== Protein composition of soybean (Glycine max) leaves at the mid-vegetative stage (rows 1–268 of 1878) ==

Leaves were taken from soybean plants grown to the mid-vegetative stage in a controlled environment, under optimal or salt-stressed conditions. Seeds had been treated with buffer or with nodule-derived bacteria (Rhizobium sp. SL42, Hydrogenophaga sp. SL48), alone or together with the nitrogen-fixing symbiont Bradyrhizobium japonicum. Total leaf protein was digested with trypsin and identified by shotgun LC-MS/MS, and spectral counts give a rough measure of how abundant each protein is.

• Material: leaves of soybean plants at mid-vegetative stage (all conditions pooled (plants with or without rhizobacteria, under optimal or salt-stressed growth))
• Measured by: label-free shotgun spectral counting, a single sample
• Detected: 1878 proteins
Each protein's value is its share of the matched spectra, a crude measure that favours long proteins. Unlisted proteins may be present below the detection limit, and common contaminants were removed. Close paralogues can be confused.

Ribulose bisphosphate carboxylase large chain (rbcL): 5.8%; ATP synthase subunit beta, chloroplastic (atpB): 1.3%; Ribulose bisphosphate carboxylase small subunit, chloroplastic (RBCS): 0.88%; Ribulose bisphosphate carboxylase/oxygenase activase, chloroplastic (RCA11): 0.86%; Lipoxygenase (VLXB): 0.85%; Stem 28 kDa glycoprotein (VSPA): 0.8%; Glyceraldehyde-3-phosphate dehydrogenase (LOC732655): 0.71%; ATP synthase subunit alpha, chloroplastic (atpA): 0.63%; Phosphoglycerate kinase (LOC100795933): 0.6%; Lipoxygenase (VLXC): 0.59%; transketolase (LOC100781676): 0.52%; Glycine cleavage system P protein (LOC100777528): 0.5%; glutamate synthase (ferredoxin) (LOC548016): 0.49%; Glutamine synthetase (GS-2): 0.48%.
Glyceraldehyde-3-phosphate dehydrogenase (LOC100783902): 0.47%; (S)-2-hydroxy-acid oxidase (LOC100777153): 0.44%; Serine hydroxymethyltransferase (LOC100499634): 0.43%; Stromal 70 kDa heat shock-related protein, chloroplastic (LOC100800698): 0.43%; 5-methyltetrahydropteroyltriglutamate--homocysteine S-methyltransferase (LOC547643): 0.42%; Aminotransferase class I/classII large domain-containing protein (ALAAT2): 0.41%; RuBisCO large subunit-binding protein subunit beta, chloroplastic (LOC100777674): 0.41%; Photosystem II CP47 reaction center protein (psbB): 0.39%; Granule-bound starch synthase 1, chloroplastic/amyloplastic (LOC100037476): 0.37%; Inositol methyltransferase (LOC100812768): 0.35%; 33 kDa subunit of oxygen evolving system of photosystem II (LOC100811386): 0.35%; Catalase (CAT5): 0.35%; Phosphoribulokinase (LOC100777515): 0.35%; ATP synthase subunit beta (LOC100797948): 0.35%.
RuBisCO large subunit-binding protein subunit alpha, chloroplastic (LOC100775463): 0.35%; Uncharacterized protein (LOC100798307): 0.34%; Gamma-glutamyl hydrolase (P93164): 0.34%; Clp R domain-containing protein (LOC100796195): 0.33%; Fructose-bisphosphate aldolase (LOC100775844): 0.32%; Carbonic anhydrase (LOC100781868): 0.32%; Chlorophyll a-b binding protein, chloroplastic (LOC547819): 0.32%; Elongation factor Tu (LOC100805960): 0.3%; Ferredoxin--NADP reductase, chloroplastic (LOC100793840): 0.3%; Photosystem II CP43 reaction center protein (psbC): 0.3%; Leghemoglobin reductase (LOC100788043): 0.3%; Malate dehydrogenase (LOC100799793): 0.29%; Chlorophyll a-b binding protein, chloroplastic (LOC100806585): 0.29%; 16 kDa subunit of oxygen evolving system of photosystem II (C6SXP3): 0.29%.
Tr-type G domain-containing protein (LOC100804251): 0.29%; NAD-dependent epimerase/dehydratase domain-containing protein (LOC100806281): 0.28%; glycerate dehydrogenase (LOC547640): 0.28%; Glyceraldehyde-3-phosphate dehydrogenase (LOC732571): 0.28%; Triose-phosphate isomerase (LOC100796274): 0.28%; Chlorophyll a-b binding protein, chloroplastic (LOC100785180): 0.27%; Beta-amylase (BMY1): 0.27%; Photosystem I reaction center subunit II, chloroplastic (psaD): 0.27%; Photosystem I iron-sulfur center (psaC): 0.26%; alanine--glyoxylate transaminase (LOC100786630): 0.26%; S-adenosylmethionine synthase (LOC100787994): 0.26%; Elongation factor 1-alpha (LOC100785429): 0.26%; Chlorophyll a-b binding protein, chloroplastic (GLYMA_06G194900): 0.26%; Aminomethyltransferase (LOC100778188): 0.25%.
Tubulin beta chain (TUBB): 0.25%; Actin (LOC100789000): 0.25%; HSP90-2 (HSP90-2): 0.24%; L-ascorbate peroxidase (APx2): 0.24%; Sedoheptulose-1,7-bisphosphatase, chloroplastic (LOC100788090): 0.24%; UTP--glucose-1-phosphate uridylyltransferase (LOC100790112): 0.24%; ATP synthase subunit c, chloroplastic (atpH): 0.23%; Cytochrome f (petA): 0.23%; Photosystem I P700 chlorophyll a apoprotein A1 (psaA): 0.22%; Purple acid phosphatase (GLYMA_06G170300): 0.22%; Photosystem I P700 chlorophyll a apoprotein A2 (psaB): 0.22%; phosphopyruvate hydratase (LOC547752): 0.21%; Stem 31 kDa glycoprotein (VSPB): 0.21%; V-type proton ATPase catalytic subunit A (GLYMA_08G224400): 0.2%.
inositol-3-phosphate synthase (LOC100800820): 0.2%; 20 kDa chaperonin, chloroplastic (LOC100803033): 0.2%; Lipoxygenase (LOX9): 0.2%; 23 kDa subunit of oxygen evolving system of photosystem II (LOC100802315): 0.2%; Adenosylhomocysteinase (LOC100786939): 0.2%; Cucumisin (LOC100793805): 0.2%; Linoleate 9S-lipoxygenase-4 (LOX1.5): 0.19%; Photosystem II protein D1 (psbA): 0.19%; Large ribosomal subunit protein uL4 C-terminal domain-containing protein (LOC100779764): 0.19%; Chlorophyll a-b binding protein, chloroplastic (GLYMA_02G309500): 0.19%; CBM20 domain-containing protein (GLYMA_10G298000): 0.19%; Cytosol aminopeptidase domain-containing protein (LOC100808230): 0.19%; glycine--tRNA ligase (LOC100810476): 0.19%; NADP-dependent glyceraldehyde-3-phosphate dehydrogenase (ALDH11A1): 0.19%.
NADP-dependent oxidoreductase domain-containing protein (CHR2): 0.19%; Plant heme peroxidase family profile domain-containing protein (LOC100795192): 0.18%; 14-3-3 protein SGF14k (SGF14K): 0.18%; Photosystem II D2 protein (psbD): 0.18%; AAA+ ATPase domain-containing protein (LOC100816354): 0.18%; NAD-dependent epimerase/dehydratase domain-containing protein (LOC100791076): 0.18%; 1-deoxy-D-xylulose-5-phosphate reductoisomerase (DXR2): 0.18%; Peptidase M16C associated domain-containing protein (LOC100778773): 0.18%; Vacuolar proton pump subunit B (LOC100814088): 0.18%; glutathione transferase (GSTU30): 0.17%; AAA+ ATPase domain-containing protein (LOC100807408): 0.17%; F-ATPase gamma subunit (LOC100797290): 0.17%; Tubulin alpha chain (LOC100806907): 0.17%; 23 kDa subunit of oxygen evolving system of photosystem II (LOC100784806): 0.17%.
Malate dehydrogenase (LOC100777296): 0.17%; monodehydroascorbate reductase (NADH) (LOC100500084): 0.16%; Extracellular Ca2+ sensing receptor (cas): 0.16%; Fructose-bisphosphate aldolase (LOC100783089): 0.16%; Chlorophyll a-b binding protein, chloroplastic (LOC100305992): 0.16%; Photosystem I reaction center subunit N, chloroplastic (LOC100306036): 0.16%; thioredoxin-dependent peroxiredoxin (LOC100817464): 0.16%; NAD-dependent epimerase/dehydratase domain-containing protein (LOC100806498): 0.16%; Elongation factor G-2, chloroplastic (fusA2): 0.16%; Enoyl reductase (ER) domain-containing protein (LOC100810816): 0.16%; Beta-glucosidase (GLYMA_08G150400): 0.15%; Cell division cycle protein 48 homolog (LOC100791603): 0.15%; Peptidyl-prolyl cis-trans isomerase (CYP10): 0.15%; NAD(P)-binding domain-containing protein (LOC100790239): 0.15%.
1,4-alpha-glucan-branching enzyme 1, chloroplastic/amyloplastic (LOC100792499): 0.15%; Ubiquitin-like domain-containing protein (LOC100527579): 0.15%; 33 kDa subunit of oxygen evolving system of photosystem II (LOC100798485): 0.15%; fructose-bisphosphatase (LOC100799873): 0.15%; Uncharacterized protein (LOC100778205): 0.15%; Malic enzyme (LOC100796117): 0.15%; Cysteine synthase (LOC100815330): 0.15%; NAD-dependent epimerase/dehydratase domain-containing protein (LOC100795966): 0.15%; Photosystem II 10 kDa polypeptide, chloroplastic (LOC100499745): 0.15%; Acid phosphatase (LOC547669): 0.14%; Peroxiredoxin Q, chloroplastic (LOC100306216): 0.14%; 1,4-alpha-glucan-branching enzyme 1, chloroplastic/amyloplastic (LOC100785968): 0.14%; Lipoxygenase (LOC100803358): 0.14%; glutathione transferase (GSTL5): 0.14%.
Histone H2B (GLYMA_12G065100): 0.14%; Legume lectin domain-containing protein (GLYMA_02G156800): 0.14%; alpha-D-xyloside xylohydrolase (LOC100808526): 0.14%; Ketol-acid reductoisomerase (LOC100799921): 0.14%; Photosystem II 22 kDa protein, chloroplastic (LOC100779417): 0.14%; Puromycin-sensitive aminopeptidase (GLYMA_08G015900): 0.14%; Phosphoenolpyruvate carboxylase, housekeeping isozyme (PPC16): 0.14%; Uncharacterized protein (LOC100305993): 0.14%; Chlorophyll a-b binding protein, chloroplastic (LOC100779387): 0.14%; Thioredoxin domain-containing protein (LOC100814030): 0.14%; Fructose-bisphosphate aldolase (LOC100792394): 0.14%; phosphoglucomutase (alpha-D-glucose-1,6-bisphosphate-dependent) (LOC100802730): 0.13%; ATP synthase delta chain, chloroplastic (LOC100815063): 0.13%; Malate dehydrogenase (LOC547963): 0.13%.
plastoquinol--plastocyanin reductase (LOC100799420): 0.13%; NADP-dependent oxidoreductase domain-containing protein (LOC100792657): 0.13%; Serine hydroxymethyltransferase (GLYMA_08G108900): 0.13%; RuBisCO-associated protein (P39657): 0.13%; ATP synthase subunit b', chloroplastic (LOC100817028): 0.13%; Seed linoleate 9S-lipoxygenase (LOX1.4): 0.13%; L-ascorbate peroxidase (LOC100802238): 0.13%; Cysteine proteinase (LOC100791699): 0.13%; Ribulose bisphosphate carboxylase/oxygenase activase, chloroplastic (RCAalpha): 0.13%; inorganic diphosphatase (LOC100798544): 0.13%; Aconitate hydratase (LOC100810088): 0.13%; Glucose-1-phosphate adenylyltransferase (LOC100790187): 0.13%; phosphoenolpyruvate carboxylase (PEPC17): 0.13%; Histidine kinase/HSP90-like ATPase domain-containing protein (LOC100819778): 0.13%.
Triosephosphate isomerase, chloroplastic (LOC100798459): 0.13%; Chlorophyll a-b binding protein, chloroplastic (LOC100500118): 0.12%; Elongation factor Ts, mitochondrial (LOC100804285): 0.12%; Photosystem I reaction center subunit III (LOC100807732): 0.12%; phosphoglucomutase (alpha-D-glucose-1,6-bisphosphate-dependent) (LOC100802789): 0.12%; Chlorophyll a-b binding protein, chloroplastic (LOC100815789): 0.12%; glycerophosphodiester phosphodiesterase (LOC100811399): 0.12%; Aspartate aminotransferase (LOC547792): 0.12%; Endoplasmin homolog (LOC100819942): 0.12%; Plasma membrane-associated cation-binding protein 1 (LOC100786734): 0.12%; Glycine cleavage system H protein (LOC100785811): 0.12%; aldehyde dehydrogenase (NAD(+)) (ALDH2B4): 0.12%; Ribulose bisphosphate carboxylase/oxygenase activase, chloroplastic (RCAbeta): 0.12%; Ferredoxin (LOC100305932): 0.12%.
Germin-like protein (LOC100800387): 0.12%; Glucose-1-phosphate adenylyltransferase (LOC100792088): 0.12%; DHAR class glutathione S-transferase (DHAR4): 0.12%; glutamate-1-semialdehyde 2,1-aminomutase (LOC100790574): 0.12%; Thioredoxin domain-containing protein (LOC100499871): 0.12%; Isocitrate dehydrogenase (LOC100786103): 0.12%; Phosphoglycerate kinase (LOC100796458): 0.12%; Calreticulin (LOC100811997): 0.11%; Aminotransferase class I/classII large domain-containing protein (LOC100807796): 0.11%; glutathione transferase (GSTU37): 0.11%; L-ascorbate peroxidase (apx1): 0.11%; Protein disulfide-isomerase (Gm pdil-1): 0.11%; peptidylprolyl isomerase (CYP53): 0.11%; Elongation factor 1-alpha (TEFS1): 0.11%.
50S ribosomal protein L3 (LOC100806786): 0.11%; 40S ribosomal protein S4 (GLYMA_02G047800): 0.11%; Plasma membrane ATPase (LOC100791692): 0.11%; 50S ribosomal protein L12, chloroplastic (LOC100800454): 0.11%; ADP-ribosylation factor (GLYMA_02G009600): 0.11%; Glutamine synthetase (LOC548082): 0.11%; mitochondrial processing peptidase (LOC100811552): 0.11%; Ribosomal protein (LOC100808549): 0.11%; Acid beta-fructofuranosidase (LOC100799487): 0.11%; oligopeptidase A (LOC100776634): 0.11%; 2,3-bisphosphoglycerate-independent phosphoglycerate mutase (LOC100820155): 0.11%; Small ribosomal subunit protein eS1 (LOC100813273): 0.11%; Nucleoside diphosphate kinase (LOC547709): 0.11%; NmrA-like domain-containing protein (C6TET4): 0.11%.
Triosephosphate isomerase, chloroplastic (LOC100819824): 0.11%; phosphoglycolate phosphatase (LOC100820476): 0.11%; Bet v I/Major latex protein domain-containing protein (LOC100500325): 0.1%; Uncharacterized protein (LOC100137078): 0.1%; ADP/ATP translocase (LOC100780671): 0.1%; 6-phosphogluconate dehydrogenase, decarboxylating (LOC100796103): 0.1%; L-ascorbate peroxidase (LOC100170727): 0.1%; Uncharacterized protein (GLYMA_13G061100): 0.1%; Peroxidase (LOC100817540): 0.1%; Glutamate decarboxylase (GAD): 0.1%; Uncharacterized protein (LOC100777928): 0.1%; 14-3-3 domain-containing protein (GLYMA_04G099900): 0.1%; Clathrin heavy chain (LOC100786617): 0.1%; Chlorophyll a-b binding protein, chloroplastic (LOC100799813): 0.1%.
Calmodulin-2 (CAM-2): 0.1%; PDZ domain-containing protein (LOC100820619): 0.099%; Protein TIC110, chloroplastic (LOC100810630): 0.099%; UDP-arabinopyranose mutase (LOC100788017): 0.099%; Malate dehydrogenase (LOC100782567): 0.099%; Phospholipase D (LOC100794849): 0.099%; Cysteine synthase (OAS-TL1): 0.099%; Enoyl reductase (ER) domain-containing protein (GLYMA_16G073600): 0.097%; Phosphoglycerate kinase (LOC100801951): 0.097%; Translation elongation factor EF1B beta/delta subunit guanine nucleotide exchange domain-containing protein (LOC100777627): 0.097%; Methylenetetrahydrofolate reductase (LOC100797489): 0.097%; ATP synthase subunit b, chloroplastic (atpF): 0.097%; peptidylprolyl isomerase (LOC100812597): 0.094%; ATP synthase epsilon chain, chloroplastic (atpE): 0.094%.
Photosystem II stability/assembly factor (LOC100805606): 0.094%; 40S ribosomal protein S6 (LOC100786559): 0.094%; UDP-glucose 4,6-dehydratase (LOC100775641): 0.094%; glutathione transferase (GSTU3): 0.094%; Chlorophyll a-b binding protein, chloroplastic (LOC100794944): 0.094%; Photosystem II reaction center protein H (psbH): 0.094%; Histone H4 (P0CG89): 0.091%; Plastid lipid-associated protein/fibrillin conserved domain-containing protein (LOC100803742): 0.091%; RNA helicase (LOC100806638): 0.091%; KH type-2 domain-containing protein (LOC100808705): 0.091%; NAD(P)-binding domain-containing protein (LOC100779056): 0.091%; (S)-2-hydroxy-acid oxidase (LOC100170730): 0.091%; 16 kDa subunit of oxygen evolving system of photosystem II (LOC100499794): 0.091%; ribose-5-phosphate isomerase (LOC100792666): 0.089%.
Uncharacterized protein (LOC100812707): 0.089%; EF1Bgamma class glutathione S-transferase (EF1Bgamma2): 0.089%; Small ribosomal subunit protein uS5 (LOC100809096): 0.089%; alpha-amylase (LOC100788193): 0.089%; Uncharacterized protein (LOC100807439): 0.089%; Mitochondrial carnitine/acylcarnitine carrier-like protein (LOC100791908): 0.089%; DHAR class glutathione S-transferase (DHAR2): 0.089%; Glutaredoxin-dependent peroxiredoxin (LOC100783307): 0.086%; 2-oxoglutarate dehydrogenase, mitochondrial (LOC100781680): 0.086%; UDP-glucuronate decarboxylase (LOC100811095): 0.086%; Cucumisin (LOC547512): 0.086%; Amine oxidase (LOC100819571): 0.086%; Cysteine proteinase (LOC547893): 0.086%; Small ribosomal subunit protein uS7 domain-containing protein (LOC100815850): 0.086%.
Photosystem I reaction center subunit VI (GLYMA_13G357300): 0.083%; 60S ribosomal protein L7a (LOC100775472): 0.083%; 60S acidic ribosomal protein P0 (LOC100777482): 0.083%; RRM domain-containing protein (LOC100811487): 0.083%; CBBY-like protein (LOC100816266): 0.083%; superoxide dismutase (LOC100815376): 0.083%; TPM domain-containing protein (LOC100813027): 0.083%; Cyanobacterial aminoacyl-tRNA synthetase CAAD domain-containing protein (LOC100305578): 0.083%; Glutaredoxin-dependent peroxiredoxin (GLYMA_09G192800): 0.083%; Large ribosomal subunit protein uL2cz (rpl2-A): 0.083%; H(+)-exporting diphosphatase (LOC100775864): 0.083%; Prolyl endopeptidase (LOC100812955): 0.083%; 4-hydroxy-3-methylbut-2-en-1-yl diphosphate synthase (ferredoxin), chloroplastic (LOC100819481): 0.083%; alanine--glyoxylate transaminase (SGT3): 0.083%.
Magnesium-chelatase subunit ChlI, chloroplastic (CHLI): 0.083%; Acetyltransferase component of pyruvate dehydrogenase complex (LOC100778218): 0.083%.

Rubisco large and small subunits, Rubisco activase, chloroplast ATP synthase and Calvin cycle enzymes (phosphoglycerate kinase, glyceraldehyde-3-phosphate dehydrogenase, transketolase, phosphoribulokinase) top the list, as expected for photosynthetic tissue. Photorespiratory enzymes are also prominent: the glycine cleavage P protein, glycolate oxidase (listed as (S)-2-hydroxy-acid oxidase), serine hydroxymethyltransferase and glycerate dehydrogenase. Lipoxygenases and the 28 kDa vegetative storage glycoprotein rank high as well, which is characteristic of soybean leaves, where these proteins serve as temporary nitrogen stores. Values are each protein's share of the total spectral counts, not absolute amounts.